## Efflux transporter, RND family, MFP subunit (ZMO0282) in Zymomonas mobilis

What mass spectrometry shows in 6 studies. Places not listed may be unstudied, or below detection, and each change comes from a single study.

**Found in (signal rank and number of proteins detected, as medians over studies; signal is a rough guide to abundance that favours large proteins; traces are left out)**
cultured cells | no. 630 of 1500 (6 studies, 520 to 880)

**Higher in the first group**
lignocellulose-derived inhibitors vs none, mid-glucose phase — xylose-utilizing Zymomonas mobilis 2032 cells fermenting synthetic hydrolysate — 4.6x (n=3)
lignocellulose-derived inhibitors vs none, late-glucose phase — xylose-utilizing Zymomonas mobilis 2032 cells fermenting synthetic hydrolysate — 4.1x (n=3)
lignocellulose-derived inhibitors vs none, early-xylose phase — xylose-utilizing Zymomonas mobilis 2032 cells fermenting synthetic hydrolysate — 3.9x (n=3)
lignocellulose-derived inhibitors vs none, late-xylose phase — xylose-utilizing Zymomonas mobilis 2032 cells fermenting synthetic hydrolysate — 3.9x (n=3)
cellobiose-adapted growth vs glucose growth — cell pellets of Zymomonas mobilis ZM4 expressing Caulobacter crescentus glycosyl hydrolase GH3 — 1.5x (n=3)
cellobiose-adapted growth vs glucose growth — extracellular fraction (culture supernatant) of Zymomonas mobilis ZM4 expressing Caulobacter crescentus glycosyl hydrolase GH3 — 3.2x (n=3)
sucrose-adapted growth vs glucose growth — extracellular fraction (culture supernatant) of Zymomonas mobilis ZM4 expressing Caulobacter crescentus glycosyl hydrolase GH3 — 2.2x (n=3)
aerobic vs anaerobic growth, rich medium, stationary phase — Zymomonas mobilis ZM4 cells grown in rich medium with glucose — 1.7x (n=3)
25% hydrolysate vs minimal medium — Zymomonas mobilis ZM4 cultures grown anaerobically — 2.1x (n=3)
50% hydrolysate vs minimal medium — Zymomonas mobilis ZM4 cultures grown anaerobically — 2.4x (n=3)
100% hydrolysate vs minimal medium — Zymomonas mobilis ZM4 cultures grown anaerobically — 3.6x (n=3)
0.1 M isobutanol vs untreated minimal medium — Zymomonas mobilis ZM4 cultures grown anaerobically — 6.2x (n=4)
0.15 M isobutanol vs untreated minimal medium — Zymomonas mobilis ZM4 cultures grown anaerobically — 7x (n=4)